PI4KA Phosphatidylinositol 4-kinase alpha in Homo sapiens (entries 1 to 228 of 684)

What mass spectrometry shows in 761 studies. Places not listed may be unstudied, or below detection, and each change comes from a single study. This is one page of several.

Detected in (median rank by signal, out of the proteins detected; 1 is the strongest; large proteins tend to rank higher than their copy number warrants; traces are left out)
lymphoma cell lines | #550 of 9100 (1 study)
placental villi (Homo sapiens with Zika virus) | #340 of 3200 (1 study)
retinal pigment epithelium | #580 of 7100 (1 study)
D283 Med cells | #700 of 9600 (1 study)
premotor cortex | #450 of 3700 (1 study)
iPSC-derived retinal pigment epithelium | #640 of 7600 (1 study)
THP-1 macrophages (Homo sapiens with Vaccinia virus) | #640 of 7200 (1 study)
NCI-H929 cells | #730 of 8500 (1 study)
prefrontal cortex | #580 of 5000 (2 studies, 430 to 740)
OCI-Ly1 cells | #740 of 7900 (1 study)
perirhinal cortex | #590 of 4900 (1 study)
CA1 region of hippocampus | #620 of 5300 (1 study)
entorhinal cortex | #600 of 4800 (1 study)
placental villi | #490 of 3200 (1 study)
pleura | #670 of 5500 (1 study)
JJN-3 cells | #830 of 8400 (1 study)
cerebral cortex | #700 of 5500 (5 studies, 470 to 1600)
mesangial cells | #830 of 6800 (1 study)
Flp-In 293 cells | #880 of 7700 (1 study)
iPSC-derived midbrain progenitor cells | #850 of 6700 (1 study)
Panc-1 cells | #1000 of 8400 (3 studies, 800 to 4900)
frontal lobe | #610 of 3000 (1 study)
hippocampal graft (Homo sapiens with Mus musculus) | #990 of 7600 (1 study)
cultured breast cell line | #960 of 6900 (1 study)
NCI-H1568 cells | #970 of 7200 (1 study)
NALM-6 cells | #1000 of 8100 (1 study)
motor cortex | #640 of 3000 (1 study)
BT-474 cells | #920 of 6100 (3 studies, 760 to 940)
kidney cortex | #930 of 6200 (1 study)
cholangiocytes | #1000 of 7500 (1 study)
temporal cortex | #860 of 4800 (2 studies, 800 to 910)
fibroblasts (Homo sapiens with Human betaherpesvirus 5) | #1000 of 6900 (1 study)
kidney tubulointerstitium | #1000 of 6800 (1 study)
fibroblasts (Homo sapiens with Murine respirovirus) | #1100 of 7300 (1 study)
SK-BR-3 cells | #950 of 5600 (1 study)
blood platelets | #780 of 3700 (2 studies, 430 to 1100)
fibroblasts | #1100 of 6800 (5 studies, 820 to 2800)
saliva | #430 of 1000 (1 study)
hippocampus | #860 of 4100 (4 studies, 610 to 1100)
pheochromocytoma cells | #850 of 3600 (1 study)
HBLAK cells | #700 of 2400 (1 study)
synovial fibroblasts | #1100 of 6000 (1 study)
UPMD2 cells | #810 of 3200 (1 study)
oral squamous cell carcinoma | #970 of 4600 (1 study)
cerebellum | #890 of 3700 (5 studies, 290 to 1200)
iPSC-derived cortical neurons | #990 of 4600 (1 study)
MDA-MB-231-LM2 cells | #1100 of 5600 (1 study)
K029A cells | #1300 of 6600 (1 study)
MEL202 R625G-DEG cells | #1400 of 7900 (1 study)
kidney tubular epithelial cells | #1500 of 9200 (1 study)
skeletal muscle | #950 of 3600 (4 studies, 720 to 1100)
kidney tubules | #1100 of 5000 (1 study)
SaOS-2 cells | #1200 of 5400 (2 studies, 680 to 1700)
organotypic epidermis | #1300 of 6700 (1 study)
COR-L24 cells | #1500 of 8500 (1 study)
synovial membrane | #1400 of 7000 (1 study)
Ewing sarcoma cells | #1400 of 7300 (1 study)
BT-20 cells | #1500 of 8100 (1 study)
substantia nigra | #1200 of 5000 (2 studies, 1100 to 1300)
iPSC-derived microglia | #1400 of 6700 (2 studies, 780 to 2100)
Purkinje cells | #1000 of 3400 (1 study)
MRC-5 cells | #1400 of 5900 (1 study)
Jurkat cells | #1500 of 6800 (7 studies, 860 to 4000)
vertebra | #1400 of 5700 (1 study)
brain | #1200 of 4500 (4 studies, 1100 to 2100)
ARPE-19 cells | #1500 of 6600 (2 studies, 840 to 2100)
HFFF-TERT fibroblasts (Homo sapiens with human cytomegalovirus) | #1600 of 7300 (1 study)
N/TERT-1 keratinocytes | #1500 of 6900 (1 study)
glioblastoma cells | #1600 of 7200 (3 studies, 730 to 2300)
placenta barrier model | #1500 of 7000 (1 study)
NCI-H660 cells | #1800 of 9500 (1 study)
induced neurons | #1600 of 7600 (3 studies, 650 to 1700)
KBM-7 cells | #1600 of 7500 (1 study)
A-498 cells | #1600 of 7400 (1 study)
peripheral blood mononuclear cells | #1500 of 6100 (4 studies, 1400 to 3200)
MCF10A cells | #1600 of 6800 (6 studies, 1000 to 3600)
A549-hACE2 cells | #1600 of 6700 (1 study)
MRC-5 cells (Homo sapiens with Simian adenovirus Y25 with Severe acute respiratory syndrome coronavirus 2) | #1500 of 5900 (1 study)
LGG275 astrocytoma cells | #1400 of 5300 (1 study)
A549-hACE2 cells (Homo sapiens with Severe acute respiratory syndrome coronavirus 2) | #1600 of 6700 (1 study)
triple-negative breast cancer cells | #920 of 2300 (1 study)
occipital cortex | #1200 of 3800 (1 study)
bone marrow stromal stem cells | #1200 of 3700 (1 study)
foreskin fibroblasts | #1400 of 5100 (2 studies, 1100 to 1700)
HFFF-TERT fibroblasts (Homo sapiens with Human betaherpesvirus 5) | #1600 of 7000 (2 studies, 1000 to 2300)
olfactory neuroepithelial cells | #1100 of 2900 (1 study)
pelvis | #1500 of 5400 (1 study)
iPSC-derived neural cells | #1800 of 8300 (1 study)
LM2 cells | #1700 of 7400 (1 study)
temporal lobe | #1200 of 3800 (1 study)
MOLM-13 cells | #1800 of 7600 (2 studies, 1000 to 2500)
RC-K8 cells | #1800 of 7800 (1 study)
T24 cells | #1800 of 7700 (2 studies, 1100 to 2500)
induced hepatocytes | #1600 of 5900 (1 study)
HFFF2 cells | #1700 of 6700 (1 study)
UPMM3 cells | #1200 of 3200 (1 study)
parietal cortex | #1300 of 3700 (1 study)
platelets | #1200 of 3300 (4 studies, 990 to 1600)
pelvis bone marrow | #1600 of 5500 (1 study)
TIG-3 cells | #1800 of 6700 (1 study)
patient-derived tumoroids | #1800 of 6600 (1 study)
HFFF2 cells (Homo sapiens with Human betaherpesvirus 5) | #1900 of 6800 (1 study)
nasal mucosa | #1400 of 4000 (1 study)
cervical squamous cell carcinoma cells | #1800 of 6300 (1 study)
dermal fibroblasts | #1700 of 5700 (8 studies, middle half 1400 to 2400)
OECM-1 cells | #1900 of 6700 (1 study)
heart left ventricle | #1900 of 6800 (2 studies, 1900 to 2000)
HFE145 cells | #1100 of 2400 (1 study)
SK-MEL-28 cells | #2400 of 11000 (1 study)
heart | #1400 of 3600 (2 studies, 1300 to 1500)
bone marrow mesenchymal stromal cells | #1600 of 4800 (2 studies, 1300 to 2000)
SU.86.86 cells | #2100 of 7900 (1 study)
subcutaneous adipose tissue | #1700 of 4800 (2 studies, 830 to 2500)
valve interstitial cells | #2100 of 7600 (1 study)
cancer-associated fibroblasts | #2000 of 6700 (2 studies, 1100 to 2900)
ovarian clear cell carcinoma cells | #1900 of 6100 (1 study)
sputum | #1200 of 2600 (1 study)
CaOV3 cells | #1700 of 5000 (1 study)
cortical organoids | #1900 of 6100 (1 study)
osteoblasts | #2000 of 7100 (1 study)
JeKo-1 cells | #1800 of 5500 (1 study)
iPS cells | #2100 of 7100 (2 studies, 1400 to 2800)
cerebellar cortex | #950 of 1500 (1 study)
interventricular septum | #1800 of 5400 (1 study)
monocytes (Homo sapiens with Zika virus) | #1300 of 2800 (1 study)
monocyte-derived macrophages | #1900 of 5700 (6 studies, 1300 to 3600)
HT-1080 cells | #2300 of 8500 (2 studies, 2200 to 2400)
intestinal epithelial cell monolayers | #1900 of 5500 (1 study)
iPSC-derived astrocytes | #2100 of 6800 (4 studies, 920 to 2800)
skeletal muscle myotubes | #1500 of 3400 (2 studies, 920 to 2000)
VCaP cells | #2000 of 6300 (2 studies, 1500 to 2500)
Tig120 fibroblasts | #1500 of 3500 (1 study)
SW1990 cells | #2100 of 7000 (1 study)
pancreas | #1900 of 5400 (2 studies, 1200 to 2600)
bone marrow mesenchymal stem cells | #1900 of 5500 (2 studies, 1500 to 2300)
lentoid bodies | #2400 of 8700 (1 study)
ML-2 cells | #2000 of 5800 (1 study)
hepatic stellate cells | #2100 of 6400 (1 study)
NB1 cells | #2400 of 8300 (2 studies, 1200 to 3500)
endothelial cells | #1700 of 4300 (1 study)
HFF-1 cells | #1900 of 5400 (3 studies, 860 to 2300)
skull | #1700 of 4200 (2 studies, 1200 to 2200)
astrocytes | #1900 of 5600 (1 study)
adrenal gland | #2200 of 6900 (2 studies, 1900 to 2400)
GSC456 glioblastoma stem cells | #2200 of 7000 (1 study)
frontal cortex | #1600 of 3900 (4 studies, 280 to 2300)
lung adenocarcinoma cells | #2200 of 7100 (2 studies, 720 to 3700)
pancreatic neuroendocrine neoplasm | #2200 of 7000 (1 study)
embryoid bodies | #2200 of 7200 (1 study)
BJ fibroblasts | #1300 of 2500 (1 study)
Caco-2 cells | #2200 of 6800 (3 studies, 1400 to 2500)
pancreatic tumor | #2400 of 8200 (2 studies, 1500 to 3300)
iris | #1400 of 2800 (1 study)
Flp-In T-REx 293 cells | #2400 of 8300 (1 study)
liver sinusoidal endothelial cells | #2200 of 6800 (1 study)
KG-1a cells | #2100 of 6000 (1 study)
iPSC-derived astrocytes (Homo sapiens with JC polyomavirus) | #2300 of 7600 (1 study)
Merkel cell carcinoma xenograft tumor (Homo sapiens with Mus musculus) | #2800 of 11000 (1 study)
peripheral blood AML blasts | #2000 of 5500 (1 study)
HEK293 Flp-In cells | #2500 of 8400 (1 study)
hTERT RPE-1 cells | #2400 of 7800 (2 studies, 1700 to 3100)
Caco-2 cells (Homo sapiens with Severe acute respiratory syndrome coronavirus 2) | #2200 of 6300 (2 studies, 1800 to 2500)
enteroids | #2200 of 6300 (1 study)
U251 cells | #2200 of 6600 (2 studies, 1900 to 2600)
PNT1A cells | #2000 of 5300 (1 study)
monocytes | #1400 of 2800 (1 study)
SNU-423 cells | #2200 of 6600 (1 study)
metastatic pancreatic ductal adenocarcinoma tumor | #2300 of 7000 (1 study)
iPSC-derived neuronal cells | #2400 of 7600 (1 study)
astrocytes (Homo sapiens with Human immunodeficiency virus 1 with Severe acute respiratory syndrome coronavirus 2) | #2000 of 5600 (1 study)
UPMM2 cells | #1500 of 3000 (1 study)
MDA-MB-468 cells | #2300 of 6700 (3 studies, 880 to 2300)
melanoma | #2400 of 7400 (2 studies, 1500 to 3200)
myocardium | #2100 of 6000 (1 study)
Kasumi-1 cells | #2000 of 5000 (2 studies, 1800 to 2200)
iPSC-derived neurons | #2300 of 6900 (5 studies, 1100 to 3000)
epidermis of skin equivalent | #1700 of 3700 (1 study)
craniopharyngioma | #1700 of 3600 (1 study)
GAMG cells | #2300 of 7000 (2 studies, 2100 to 2600)
dentate gyrus | #2000 of 4900 (1 study)
astrocytes (Homo sapiens with Severe acute respiratory syndrome coronavirus 2) | #2100 of 5600 (1 study)
A549 cells (Homo sapiens with Influenza B virus) | #2100 of 5300 (1 study)
MOLT-4 cells | #2100 of 5600 (2 studies, 1500 to 2700)
pluripotent stem cells | #2100 of 5600 (1 study)
mesenchymal stem cells | #2400 of 6900 (2 studies, 2000 to 2700)
medulloblastoma tumor | #2600 of 8300 (1 study)
thoracic aorta | #2300 of 6800 (1 study)
lung | #2700 of 8800 (3 studies, 2000 to 3100)
HCCLM3 cells | #2200 of 5800 (1 study)
trophoblast stem cells | #2100 of 5200 (2 studies, 1200 to 2900)
OPM-2 cells | #2600 of 8100 (1 study)
macrophages | #1700 of 3600 (2 studies, 1600 to 1800)
testis | #2200 of 5700 (1 study)
KYSE-270 cells | #2600 of 8300 (1 study)
anterior lens capsule | #2100 of 5500 (1 study)
OCI-AML3 cells | #2200 of 6000 (1 study)
occipital artery | #1900 of 4200 (1 study)
iPSC-derived dopaminergic neurons | #2700 of 8800 (1 study)
vertebra bone marrow | #2100 of 5400 (1 study)
92-1 cells | #1600 of 2900 (1 study)
fibroblasts (Homo sapiens with human cytomegalovirus) | #2400 of 6600 (1 study)
pericytes | #2300 of 6500 (1 study)
Ishikawa cells | #2400 of 6800 (1 study)
blood neutrophils | #1800 of 4000 (6 studies, 970 to 2600)
embryonic stem cells | #2500 of 7200 (5 studies, 1600 to 4900)
HaCaT cells | #2700 of 8400 (3 studies, 1400 to 3500)
ME-1 cells | #2200 of 5800 (1 study)
1BR3-hTERT cells | #2500 of 7400 (1 study)
WaGa cells (Homo sapiens with Merkel cell polyomavirus) | #1900 of 4200 (1 study)
SK-OV-3 cells | #2100 of 4900 (2 studies, 1800 to 2400)
liver spheroids | #2300 of 5900 (1 study)
umbilical vein endothelial cells | #2300 of 5900 (3 studies, 1600 to 2500)
K562 cells | #2400 of 6200 (20 studies, middle half 1800 to 2800)
CD4+ T cells | #2700 of 7700 (2 studies, 2600 to 2700)
medulloblastoma | #2600 of 7700 (2 studies, 2500 to 2800)
midbrain organoids | #2400 of 6300 (1 study)
proximal tubular epithelial cells | #2400 of 6400 (1 study)
MM.1S cells | #2400 of 6400 (6 studies, 390 to 3500)
A549 cells (Homo sapiens with Simian adenovirus Y25 with Severe acute respiratory syndrome coronavirus 2) | #2400 of 6400 (1 study)
DKFZ-BT66 cells | #2300 of 5700 (1 study)
T47D cells | #2400 of 6200 (2 studies, 1200 to 3700)
brown adipocytes | #1700 of 3100 (1 study)
OCI-AML5 cells | #2400 of 5900 (1 study)
HFF-1 cells (Homo sapiens with Human betaherpesvirus 5) | #2200 of 5100 (1 study)
SNU-387 cells | #2400 of 6300 (2 studies, 590 to 4300)
PLB-985 cells | #2400 of 5900 (1 study)
LS180 cells | #3200 of 11000 (1 study)
sperm | #2500 of 6800 (2 studies, 1600 to 3500)